## Proteins in explanted human left ventricle from a dilated cardiomyopathy heart (rows 1–414 of 6210)

Left ventricular tissue from the explanted heart of a patient with dilated cardiomyopathy was lysed whole and its proteins were measured. Dilated cardiomyopathy is a disease in which the ventricles enlarge and pump weakly, and it can end in heart transplantation. The muscle-enriched ribosomal protein RPL3L has been linked to an infantile form of the disease.

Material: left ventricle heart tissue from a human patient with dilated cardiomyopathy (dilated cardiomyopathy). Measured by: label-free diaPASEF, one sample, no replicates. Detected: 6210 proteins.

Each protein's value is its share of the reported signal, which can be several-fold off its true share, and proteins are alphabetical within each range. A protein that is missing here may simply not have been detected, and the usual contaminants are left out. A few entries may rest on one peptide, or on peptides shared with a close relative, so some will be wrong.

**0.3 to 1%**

| gene name | name |
| --- | --- |
| ACO2 | Aconitate hydratase, mitochondrial |
| ACTN2 | Alpha-actinin-2 |
| ALB | Albumin |
| ATP5F1A | ATP synthase F(1) complex subunit alpha, mitochondrial |
| ATP5F1B | ATP synthase F(1) complex subunit beta, mitochondrial |
| ATP5F1C | ATP synthase F(1) complex subunit gamma, mitochondrial |
| CKM | Creatine kinase M-type |
| COX6C | Cytochrome c oxidase subunit 6C |
| CRYAB | Alpha-crystallin B chain |
| CS | Citrate synthase, mitochondrial |
| CYC1 | Cytochrome c1, heme protein, mitochondrial |
| CYCS | Cytochrome c |
| EEF1A2 | Elongation factor 1-alpha 2 |
| GOT1 | Aspartate aminotransferase, cytoplasmic |
| GYG1 | Glycogenin-1 |
| H2BC12/H2BC11/H2BC17/… | Histone H2B type 1-K |
| H4C1 | Histone H4 |
| HBD/HBB | Hemoglobin subunit delta |
| HRC | Sarcoplasmic reticulum histidine-rich calcium-binding protein |
| LDHA/LDHB/LDHAL6A | L-lactate dehydrogenase A chain |
| MB | Myoglobin |
| MDH1 | Malate dehydrogenase, cytoplasmic |
| MDH2 | Malate dehydrogenase, mitochondrial |
| MYBPC3 | Myosin-binding protein C, cardiac-type |
| MYH7/MYH6/MYH16/… | Myosin-7 |
| MYH7B/MYH7/MYH6/… | Myosin-7B |
| MYL2 | Myosin regulatory light chain 2, ventricular/cardiac muscle isoform |
| MYL3 | Myosin light chain 3 |
| PGAM2/PGAM1 | Phosphoglycerate mutase 2 |
| PGK1 | Phosphoglycerate kinase 1 |
| SDHB | Succinate dehydrogenase [ubiquinone] iron-sulfur subunit, mitochondrial |
| SLC25A3 | Solute carrier family 25 member 3 |
| SLC25A4 | ADP/ATP translocase 1 |
| SLC25A5/SLC25A4/SLC25A6 | ADP/ATP translocase 2 |
| TPM1 | Tropomyosin alpha-1 chain |
| TUBA1A | Tubulin alpha-1A chain |
| TUBA4A/TUBA1A/TUBA8 | Tubulin alpha-4A chain |
| TUBB4A/TUBB4B/TUBB3 | Tubulin beta-4A chain |
| VIM | Vimentin |

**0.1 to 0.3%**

| gene | description |
| --- | --- |
| ACAA2 | 3-ketoacyl-CoA thiolase, mitochondrial |
| ACADM | Medium-chain specific acyl-CoA dehydrogenase, mitochondrial |
| ACADVL | Very long-chain specific acyl-CoA dehydrogenase, mitochondrial |
| ACAT1 | Acetyl-CoA acetyltransferase, mitochondrial |
| ACSL1 | Long-chain-fatty-acid--CoA ligase 1 |
| ACTA1 | Actin, alpha skeletal muscle |
| ACTA2/ACTC1/ACTA1 | Actin, aortic smooth muscle |
| ACTB/ACTA2/ACTG1/… | Actin, cytoplasmic 1 |
| ACTG1 | Actin, cytoplasmic 2 |
| ACTN1/ACTN2 | Alpha-actinin-1 |
| ACTN4/ACTN1/ACTN2 | Alpha-actinin-4 |
| ADH5 | Alcohol dehydrogenase class-3 |
| AIFM1 | Apoptosis-inducing factor 1, mitochondrial |
| AK3 | GTP:AMP phosphotransferase AK3, mitochondrial |
| ALDOA/ALDOC | Fructose-bisphosphate aldolase A |
| ANXA2 | Annexin A2 |
| ANXA5 | Annexin A5 |
| ANXA6 | Annexin A6 |
| APOA1 | Apolipoprotein A-I |
| ATP5F1D | ATP synthase F(1) complex subunit delta, mitochondrial |
| ATP5MF | ATP synthase F(0) complex subunit f, mitochondrial |
| ATP5MG | ATP synthase F(0) complex subunit g, mitochondrial |
| ATP5PB | ATP synthase peripheral stalk subunit b, mitochondrial |
| ATP5PD | ATP synthase peripheral stalk subunit d, mitochondrial |
| ATP5PO | ATP synthase peripheral stalk subunit OSCP, mitochondrial |
| C1QBP | Complement component 1 Q subcomponent-binding protein, mitochondrial |
| CAMK2B/CAMK2G | Calcium/calmodulin-dependent protein kinase type II subunit beta |
| CAV1 | Caveolin-1 |
| CKB | Creatine kinase B-type |
| CKMT1A/CKMT2 | Creatine kinase U-type, mitochondrial |
| CKMT2 | Creatine kinase S-type, mitochondrial |
| COL1A1 | Collagen alpha-1(I) chain |
| COL1A2 | Collagen alpha-2(I) chain |
| COL6A1 | Collagen alpha-1(VI) chain |
| COL6A2 | Collagen alpha-2(VI) chain |
| COL6A3 | Collagen alpha-3(VI) chain |
| COX4I1 | Cytochrome c oxidase subunit 4 isoform 1, mitochondrial |
| COX7A1 | Cytochrome c oxidase subunit 7A1, mitochondrial |
| COX7A2 | Cytochrome c oxidase subunit 7A2, mitochondrial |
| CRIP2 | Cysteine-rich protein 2 |
| CRYM | Ketimine reductase mu-crystallin |
| CTSD | Cathepsin D |
| CYB5R1 | NADH-cytochrome b5 reductase 1 |
| DECR1 | 2,4-dienoyl-CoA reductase [(3E)-enoyl-CoA-producing], mitochondrial |
| DES | Desmin |
| DLD | Dihydrolipoyl dehydrogenase, mitochondrial |
| DLST | Dihydrolipoyllysine-residue succinyltransferase component of 2-oxoglutarate dehydrogenase complex, mitochondrial |
| ECH1 | Delta(3,5)-Delta(2,4)-dienoyl-CoA isomerase, mitochondrial |
| ECHS1 | Enoyl-CoA hydratase, mitochondrial |
| EEF1A1/EEF1A1P5 | Elongation factor 1-alpha 1 |
| ENO1 | Alpha-enolase |
| ENO3 | Beta-enolase |
| ETFA | Electron transfer flavoprotein subunit alpha, mitochondrial |
| ETFB | Electron transfer flavoprotein subunit beta |
| EZR/MSN/RDX | Ezrin |
| FABP3 | Fatty acid-binding protein, heart |
| FAM162A | Protein FAM162A |
| FBN1 | Fibrillin-1 |
| FH | Fumarate hydratase, mitochondrial |
| FHL1 | Four and a half LIM domains protein 1 |
| FLNB/FLNA/FLNC | Filamin-B |
| FLNC | Filamin-C |
| GAPDH | Glyceraldehyde-3-phosphate dehydrogenase |
| GATD3 | Glutamine amidotransferase-like class 1 domain-containing protein 3, mitochondrial |
| GLO1 | Lactoylglutathione lyase |
| GOT2 | Aspartate aminotransferase, mitochondrial |
| GPI | Glucose-6-phosphate isomerase |
| GSN | Gelsolin |
| GSTO1 | Glutathione S-transferase omega-1 |
| H1-3 | Histone H1.3 |
| H2AC4/H2AZ1/H2AC11/… | Histone H2A type 1-B/E |
| HADH | Hydroxyacyl-coenzyme A dehydrogenase, mitochondrial |
| HADHA | Trifunctional enzyme subunit alpha, mitochondrial |
| HADHB | Trifunctional enzyme subunit beta, mitochondrial |
| HBA1 | Hemoglobin subunit alpha |
| HBB | Hemoglobin subunit beta |
| HK1 | Hexokinase-1 |
| HNRNPA2B1 | Heterogeneous nuclear ribonucleoproteins A2/B1 |
| HSP90AB1 | Heat shock protein HSP 90-beta |
| HSPA5 | Endoplasmic reticulum chaperone BiP |
| HSPA8 | Heat shock cognate 71 kDa protein |
| HSPA9 | Stress-70 protein, mitochondrial |
| HSPB1 | Heat shock protein beta-1 |
| HSPD1 | 60 kDa heat shock protein, mitochondrial |
| IDH2 | Isocitrate dehydrogenase [NADP], mitochondrial |
| IDH3A | Isocitrate dehydrogenase [NAD] subunit alpha, mitochondrial |
| IGHG1 | Immunoglobulin heavy constant gamma 1 |
| IGHG2 | Immunoglobulin heavy constant gamma 2 |
| LAMC1 | Laminin subunit gamma-1 |
| LDB3 | LIM domain-binding protein 3 |
| LDHB | L-lactate dehydrogenase B chain |
| LRPPRC | Leucine-rich PPR motif-containing protein, mitochondrial |
| MIF | Macrophage migration inhibitory factor |
| MT-CO2 | Cytochrome c oxidase subunit 2 |
| MT-ND4 | NADH-ubiquinone oxidoreductase chain 4 |
| MYH13 | Myosin-13 |
| MYH6 | Myosin-6 |
| MYL4 | Myosin light chain 4 |
| MYOM1 | Myomesin-1 |
| MYOM2 | Myomesin-2 |
| MYOZ2 | Myozenin-2 |
| MYPN | Myopalladin |
| NDUFA10 | NADH dehydrogenase [ubiquinone] 1 alpha subcomplex subunit 10, mitochondrial |
| NDUFA13 | NADH dehydrogenase [ubiquinone] 1 alpha subcomplex subunit 13 |
| NDUFA4 | Cytochrome c oxidase subunit NDUFA4 |
| NDUFA8 | NADH dehydrogenase [ubiquinone] 1 alpha subcomplex subunit 8 |
| NDUFA9 | NADH dehydrogenase [ubiquinone] 1 alpha subcomplex subunit 9, mitochondrial |
| NDUFAB1 | Acyl carrier protein, mitochondrial |
| NDUFB10 | NADH dehydrogenase [ubiquinone] 1 beta subcomplex subunit 10 |
| NDUFB6 | NADH dehydrogenase [ubiquinone] 1 beta subcomplex subunit 6 |
| NDUFB9 | NADH dehydrogenase [ubiquinone] 1 beta subcomplex subunit 9 |
| NDUFS1 | NADH-ubiquinone oxidoreductase 75 kDa subunit, mitochondrial |
| NDUFS3 | NADH dehydrogenase [ubiquinone] iron-sulfur protein 3, mitochondrial |
| NDUFS8 | NADH dehydrogenase [ubiquinone] iron-sulfur protein 8, mitochondrial |
| NDUFV1 | NADH dehydrogenase [ubiquinone] flavoprotein 1, mitochondrial |
| NDUFV2 | NADH dehydrogenase [ubiquinone] flavoprotein 2, mitochondrial |
| NIPSNAP2 | Protein NipSnap homolog 2 |
| NIPSNAP3B | Protein NipSnap homolog 3B |
| NNT | NAD(P) transhydrogenase, mitochondrial |
| OGDH | 2-oxoglutarate dehydrogenase complex component E1 |
| OXCT1 | Succinyl-CoA:3-ketoacid coenzyme A transferase 1, mitochondrial |
| PDHA1 | Pyruvate dehydrogenase E1 component subunit alpha, somatic form, mitochondrial |
| PDHX | Pyruvate dehydrogenase protein X component, mitochondrial |
| PDLIM1 | PDZ and LIM domain protein 1 |
| PDLIM5 | PDZ and LIM domain protein 5 |
| PEBP1 | Phosphatidylethanolamine-binding protein 1 |
| PFKP | ATP-dependent 6-phosphofructokinase, platelet type |
| PGM5 | Phosphoglucomutase-like protein 5 |
| PHB2 | Prohibitin-2 |
| PKM | Pyruvate kinase PKM |
| PPIA | Peptidyl-prolyl cis-trans isomerase A |
| PRDX2 | Peroxiredoxin-2 |
| PRDX3 | Thioredoxin-dependent peroxide reductase, mitochondrial |
| PRDX5 | Peroxiredoxin-5, mitochondrial |
| PRDX6 | Peroxiredoxin-6 |
| PYGB | Glycogen phosphorylase, brain form |
| RPS27A | Ubiquitin-ribosomal protein eS31 fusion protein |
| RPSA | Small ribosomal subunit protein uS2 |
| SAMM50 | Sorting and assembly machinery component 50 homolog |
| SERPINA1 | Alpha-1-antitrypsin |
| SERPINA3 | Alpha-1-antichymotrypsin |
| SLC25A11 | Mitochondrial 2-oxoglutarate/malate carrier protein |
| SLC25A12 | Electrogenic aspartate/glutamate antiporter SLC25A12, mitochondrial |
| SLMAP | Sarcolemmal membrane-associated protein |
| SOD2 | Superoxide dismutase [Mn], mitochondrial |
| SORBS2 | Sorbin and SH3 domain-containing protein 2 |
| SPTBN1 | Spectrin beta chain, non-erythrocytic 1 |
| SUCLA2 | Succinate--CoA ligase [ADP-forming] subunit beta, mitochondrial |
| SYNJ2BP | Synaptojanin-2-binding protein |
| TCAP | Telethonin |
| TF | Serotransferrin |
| TNNC1 | Troponin C, slow skeletal and cardiac muscles |
| TNNI3 | Troponin I, cardiac muscle |
| TNNT1/TNNT2 | Troponin T, slow skeletal muscle |
| TNNT2 | Troponin T, cardiac muscle |
| TPI1 | Triosephosphate isomerase |
| TPM2/TPM1 | Tropomyosin beta chain |
| TPM3/TPM2/TPM1/… | Tropomyosin alpha-3 chain |
| TTN | Titin |
| TUBA4B | Tubulin-like protein alpha-4B |
| TUBB | Tubulin beta chain |
| TUFM | Elongation factor Tu, mitochondrial |
| UQCRB | Cytochrome b-c1 complex subunit 7 |
| UQCRC1 | Cytochrome b-c1 complex subunit 1, mitochondrial |
| UQCRC2 | Cytochrome b-c1 complex subunit 2, mitochondrial |
| UQCRFS1 | Cytochrome b-c1 complex subunit Rieske, mitochondrial |
| VCL | Vinculin |
| VDAC1 | Non-selective voltage-gated ion channel VDAC1 |
| VPS11 | Vacuolar protein sorting-associated protein 11 homolog |
| YWHAE | 14-3-3 protein epsilon |
| YWHAG | 14-3-3 protein gamma |
| YWHAQ/YWHAB/YWHAG/… | 14-3-3 protein theta |

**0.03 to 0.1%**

| gene | description |
| --- | --- |
| A2M | Alpha-2-macroglobulin |
| ABLIM1 | Actin-binding LIM protein 1 |
| ACADS | Short-chain specific acyl-CoA dehydrogenase, mitochondrial |
| ACADSB | Short/branched chain specific acyl-CoA dehydrogenase, mitochondrial |
| ACOT9 | Acyl-coenzyme A thioesterase 9, mitochondrial |
| ADPRHL1 | Inactive ADP-ribosyltransferase ARH2 |
| AFG3L2 | Mitochondrial inner membrane m-AAA protease component AFG3L2 |
| AHNAK | Neuroblast differentiation-associated protein AHNAK |
| AHSG | Alpha-2-HS-glycoprotein |
| AK1 | Adenylate kinase isoenzyme 1 |
| AK4 | Adenylate kinase 4, mitochondrial |
| AKR1A1 | Aldo-keto reductase family 1 member A1 |
| AKR1B1 | Aldo-keto reductase family 1 member B1 |
| ALDH2 | Aldehyde dehydrogenase, mitochondrial |
| ALDH9A1 | 4-trimethylaminobutyraldehyde dehydrogenase |
| ANKRD1 | Ankyrin repeat domain-containing protein 1 |
| ARHGDIA | Rho GDP-dissociation inhibitor 1 |
| ARL6IP5 | PRA1 family protein 3 |
| ATP1A1/ATP1A3/ATP1A2 | Sodium/potassium-transporting ATPase subunit alpha-1 |
| ATP1B1 | Sodium/potassium-transporting ATPase subunit beta-1 |
| ATP2A1/ATP2A2 | Sarcoplasmic/endoplasmic reticulum calcium ATPase 1 |
| ATP2A2 | Sarcoplasmic/endoplasmic reticulum calcium ATPase 2 |
| ATP5ME | ATP synthase F(0) complex subunit e, mitochondrial |
| ATP5MK | ATP synthase F(0) complex subunit k, mitochondrial |
| BCAM | Basal cell adhesion molecule |
| BGN | Biglycan |
| BPNT1 | 3'(2'),5'-bisphosphate nucleotidase 1 |
| C3 | Complement C3 |
| CALR | Calreticulin |
| CANX | Calnexin |
| CAP1 | Adenylyl cyclase-associated protein 1 |
| CAV2 | Caveolin-2 |
| CAVIN1 | Caveolae-associated protein 1 |
| CAVIN2 | Caveolae-associated protein 2 |
| CDC42 | Cell division control protein 42 homolog |
| CDH2 | Cadherin-2 |
| CES2 | Cocaine esterase |
| CFL1 | Cofilin-1 |
| CFL2 | Cofilin-2 |
| CHCHD3 | MICOS complex subunit MIC19 |
| CISD1 | CDGSH iron-sulfur domain-containing protein 1 |
| CLTC | Clathrin heavy chain 1 |
| COL4A2 | Collagen alpha-2(IV) chain |
| COQ9 | Ubiquinone biosynthesis protein COQ9, mitochondrial |
| COX5A | Cytochrome c oxidase subunit 5A, mitochondrial |
| COX6B1 | Cytochrome c oxidase subunit 6B1 |
| COX8A | Cytochrome c oxidase subunit 8A, mitochondrial |
| CPT1B | Carnitine O-palmitoyltransferase 1, muscle isoform |
| CRYZ | Quinone oxidoreductase |
| CTNNB1 | Catenin beta-1 |
| CYB5B | Cytochrome b5 type B |
| CYB5R3 | NADH-cytochrome b5 reductase 3 |
| DCN | Decorin |
| DCXR | L-xylulose reductase |
| DDT | D-dopachrome decarboxylase |
| DGLUCY | D-glutamate cyclase, mitochondrial |
| DLAT | Dihydrolipoyllysine-residue acetyltransferase component of pyruvate dehydrogenase complex, mitochondrial |
| DMD | Dystrophin |
| ECI1 | Enoyl-CoA delta isomerase 1, mitochondrial |
| ECI2 | Enoyl-CoA delta isomerase 2 |
| EEF2 | Elongation factor 2 |
| EHD1/EHD3/EHD2 | EH domain-containing protein 1 |
| EHD2 | EH domain-containing protein 2 |
| EPN2 | Epsin-2 |
| ESD | S-formylglutathione hydrolase |
| ETFDH | Electron transfer flavoprotein-ubiquinone oxidoreductase, mitochondrial |
| FBLN5 | Fibulin-5 |
| FHL2 | Four and a half LIM domains protein 2 |
| FLNA | Filamin-A |
| FSCN1 | Fascin |
| GBE1 | 1,4-alpha-glucan-branching enzyme |
| GDI1/GDI2 | Rab GDP dissociation inhibitor alpha |
| GHITM | Growth hormone-inducible transmembrane protein |
| GLUD1 | Glutamate dehydrogenase 1, mitochondrial |
| GPX1 | Glutathione peroxidase 1 |
| GSTK1 | Glutathione S-transferase kappa 1 |
| GSTM2 | Glutathione S-transferase Mu 2 |
| GSTP1 | Glutathione S-transferase P |
| GYS1 | Glycogen [starch] synthase, muscle |
| H2AC21 | Histone H2A type 2-B |
| HBG1/HBG2 | Hemoglobin subunit gamma-1 |
| HIBADH | 3-hydroxyisobutyrate dehydrogenase, mitochondrial |
| HMGB1 | High mobility group protein B1 |
| HNRNPA1 | Heterogeneous nuclear ribonucleoprotein A1 |
| HNRNPK | Heterogeneous nuclear ribonucleoprotein K |
| HP | Haptoglobin |
| HP1BP3 | Heterochromatin protein 1-binding protein 3 |
| HPX | Hemopexin |
| HSD17B10 | 3-hydroxyacyl-CoA dehydrogenase type-2 |
| HSDL2 | Hydroxysteroid dehydrogenase-like protein 2 |
| HSP90AA1/HSP90AB1 | Heat shock protein HSP 90-alpha |
| HSPA1A/HSPA1B | Heat shock 70 kDa protein 1A |
| HSPA1L | Heat shock 70 kDa protein 1-like |
| HSPB6 | Heat shock protein beta-6 |
| HSPB7 | Heat shock protein beta-7 |
| HSPG2 | Basement membrane-specific heparan sulfate proteoglycan core protein |
| IGKC | Immunoglobulin kappa constant |
| IGLC2/IGLC3 | Immunoglobulin lambda constant 2 |
| IMMT | MICOS complex subunit MIC60 |
| ISOC1 | Isochorismatase domain-containing protein 1 |
| KGD4 | Alpha-ketoglutarate dehydrogenase component 4 |
| LAMA2 | Laminin subunit alpha-2 |
| LAMB1 | Laminin subunit beta-1 |
| LAMB2 | Laminin subunit beta-2 |
| LETM1 | Mitochondrial proton/calcium exchanger protein |
| LGALS1 | Galectin-1 |
| LMNA | Prelamin-A/C |
| LMOD2 | Leiomodin-2 |
| LRRC14B | Leucine-rich repeat-containing protein 14B |
| LUM | Lumican |
| MAP4 | Microtubule-associated protein 4 |
| MCCC1 | Methylcrotonoyl-CoA carboxylase subunit alpha, mitochondrial |
| MGST3 | Glutathione S-transferase 3, mitochondrial |
| MLIP | Muscular LMNA-interacting protein |
| MT-CO3 | Cytochrome c oxidase subunit 3 |
| MT-ND2 | NADH-ubiquinone oxidoreductase chain 2 |
| MYH14 | Myosin-14 |
| MYH4 | Myosin-4 |
| MYH9/MYH10 | Myosin-9 |
| MYL7 | Myosin regulatory light chain 2, atrial isoform |
| MYL9 | Myosin regulatory light polypeptide 9 |
| MYOM3 | Myomesin-3 |
| NAP1L1/NAP1L4 | Nucleosome assembly protein 1-like 1 |
| NDUFA11 | NADH dehydrogenase [ubiquinone] 1 alpha subcomplex subunit 11 |
| NDUFA12 | NADH dehydrogenase [ubiquinone] 1 alpha subcomplex subunit 12 |
| NDUFA5 | NADH dehydrogenase [ubiquinone] 1 alpha subcomplex subunit 5 |
| NDUFA6 | NADH dehydrogenase [ubiquinone] 1 alpha subcomplex subunit 6 |
| NDUFB11 | NADH dehydrogenase [ubiquinone] 1 beta subcomplex subunit 11, mitochondrial |
| NDUFB5 | NADH dehydrogenase [ubiquinone] 1 beta subcomplex subunit 5, mitochondrial |
| NDUFB7 | NADH dehydrogenase [ubiquinone] 1 beta subcomplex subunit 7 |
| NDUFB8 | NADH dehydrogenase [ubiquinone] 1 beta subcomplex subunit 8, mitochondrial |
| NDUFS2 | NADH dehydrogenase [ubiquinone] iron-sulfur protein 2, mitochondrial |
| NDUFS4 | NADH dehydrogenase [ubiquinone] iron-sulfur protein 4, mitochondrial |
| NDUFS7 | NADH dehydrogenase [ubiquinone] iron-sulfur protein 7, mitochondrial |
| NEBL | Nebulette |
| NES | Nestin |
| NIPSNAP3A | Protein NipSnap homolog 3A |
| NME1/NME2 | Nucleoside diphosphate kinase A |
| OPA1 | Dynamin-like GTPase OPA1, mitochondrial |
| ORM2 | Alpha-1-acid glycoprotein 2 |
| P4HB | Protein disulfide-isomerase |
| PARK7 | Parkinson disease protein 7 |
| PCMT1 | Protein-L-isoaspartate(D-aspartate) O-methyltransferase |
| PDHB | Pyruvate dehydrogenase E1 component subunit beta, mitochondrial |
| PDIA3 | Protein disulfide-isomerase A3 |
| PFKM | ATP-dependent 6-phosphofructokinase, muscle type |
| PFN1 | Profilin-1 |
| PGAM1 | Phosphoglycerate mutase 1 |
| PGM1 | Phosphoglucomutase-1 |
| PKP2 | Plakophilin-2 |
| PLEC | Plectin |
| PLN | Phospholamban |
| PPP1CC/PPP1CA/PPP1CB | Serine/threonine-protein phosphatase PP1-gamma catalytic subunit |
| PPP2R1A | Serine/threonine-protein phosphatase 2A 65 kDa regulatory subunit A alpha isoform |
| PRDX1 | Peroxiredoxin-1 |
| PRELP | Prolargin |
| PRKAR1A | cAMP-dependent protein kinase type I-alpha regulatory subunit |
| PSMC3 | 26S proteasome regulatory subunit 6A |
| PYGL/PYGB/PYGM | Glycogen phosphorylase, liver form |
| RPL12 | Large ribosomal subunit protein uL11 |
| RPS16 | Small ribosomal subunit protein uS9 |
| RPS18 | Small ribosomal subunit protein uS13 |
| RPS3 | Small ribosomal subunit protein uS3 |
| RPS7 | Small ribosomal subunit protein eS7 |
| RPS9 | Small ribosomal subunit protein uS4 |
| S100A1 | Protein S100-A1 |
| S100A13 | Protein S100-A13 |
| SDHA | Succinate dehydrogenase [ubiquinone] flavoprotein subunit, mitochondrial |
| SDHC | Succinate dehydrogenase cytochrome b560 subunit, mitochondrial |
| SEPTIN2 | Septin-2 |
| SERPINB6 | Serpin B6 |
| SERPINH1 | Serpin H1 |
| SLC1A5 | Neutral amino acid transporter B(0) |
| SMYD1 | Histone-lysine N-methyltransferase SMYD1 |
| SORBS1 | Sorbin and SH3 domain-containing protein 1 |
| SPTAN1 | Spectrin alpha chain, non-erythrocytic 1 |
| SPTB/SPTBN1 | Spectrin beta chain, erythrocytic |
| SRL | Sarcalumenin |
| STIP1 | Stress-induced-phosphoprotein 1 |
| SUCLG1 | Succinate--CoA ligase [ADP/GDP-forming] subunit alpha, mitochondrial |
| SUCLG2 | Succinate--CoA ligase [GDP-forming] subunit beta, mitochondrial |
| SYNPO | Synaptopodin |
| TAGLN | Transgelin |
| TAGLN2 | Transgelin-2 |
| TGFBI | Transforming growth factor-beta-induced protein ig-h3 |
| TGM2 | Protein-glutamine gamma-glutamyltransferase 2 |
| THY1 | Thy-1 membrane glycoprotein |
| TMOD1 | Tropomodulin-1 |
| TNXB | Tenascin-X |
| TPM4 | Tropomyosin alpha-4 chain |
| TRIM63/TRIM54/TRIM55 | E3 ubiquitin-protein ligase TRIM63 |
| TSPO | Translocator protein |
| TUBAL3/TUBA4A/TUBA1A/… | Tubulin alpha chain-like 3 |
| TUBB4B | Tubulin beta-4B chain |
| UBA1 | Ubiquitin-like modifier-activating enzyme 1 |
| UQCR11 | Cytochrome b-c1 complex subunit 10 |
| UQCRQ | Cytochrome b-c1 complex subunit 8 |
| VAPA | Vesicle-associated membrane protein-associated protein A |
| VCP | Transitional endoplasmic reticulum ATPase |
| VDAC2 | Non-selective voltage-gated ion channel VDAC2 |
| VTN | Vitronectin |
| XIRP1 | Xin actin-binding repeat-containing protein 1 |
| YWHAZ | 14-3-3 protein zeta/delta |

The most abundant proteins are sarcomere components such as the ventricular myosin light chains MYL3 and MYL2, beta-myosin heavy chain, alpha-actinin-2 and cardiac myosin-binding protein C. Next to them sit many mitochondrial and energy-metabolism enzymes, including ATP synthase subunits, the ADP/ATP translocase, malate dehydrogenases and creatine kinase M. Hemoglobin, albumin and immunoglobulin reflect blood retained in the tissue, and the data come from a single heart.